## Caenorhabditis elegans pbrm-1, PolyBRoMo domain containing

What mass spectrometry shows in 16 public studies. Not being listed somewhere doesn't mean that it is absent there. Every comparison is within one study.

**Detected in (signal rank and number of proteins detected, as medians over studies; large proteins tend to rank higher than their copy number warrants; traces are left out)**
- young adult — no. 2400 of 5200 (2 studies, 2200 to 2600)
- whole animal — no. 2700 of 5500 (2 studies, 1900 to 3500)
- whole body — no. 2600 of 5100 (3 studies, 1500 to 3600)
- whole organism — no. 2500 of 3800 (5 studies, 1600 to 3100)

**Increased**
- insoluble protein aggregates from Caenorhabditis elegans; day 6 vs day 0, wild type: 2.7x (n=3)
- whole Caenorhabditis elegans worms; ufd-3 mutant vs wild type: 2.3x (n=3)
- insoluble fraction of lysate from non-synchronized hsp-17 deletion Caenorhabditis elegans heated at 37 °C; added Hsp16.2 vs no added chaperone: 2.9x (n=4)
- insoluble fraction of lysate from non-synchronized hsp-17 deletion Caenorhabditis elegans heated at 37 °C; added Sip1 vs no added chaperone: 1.9x (n=4)
- whole adult Caenorhabditis elegans worms fed E. coli HT115; ncl-1 RNAi vs control RNAi at adult day 2: 1.9x (n=5)
- whole adult Caenorhabditis elegans worms fed E. coli HT115; adult day 12 vs adult day 2, both control RNAi: 2.8x (n=5)

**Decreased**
- soluble fraction of lysate from non-synchronized hsp-17 deletion Caenorhabditis elegans heated at 37 °C; added Hsp17 vs no added chaperone: 2x (n=4)

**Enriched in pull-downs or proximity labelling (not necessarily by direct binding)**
- streptavidin pull-downs of biotinylated proteins from whole Caenorhabditis elegans animals; DAF-16::TurboID pull-down in daf-2(e1370) vs control line pull-down: 210x (n=3)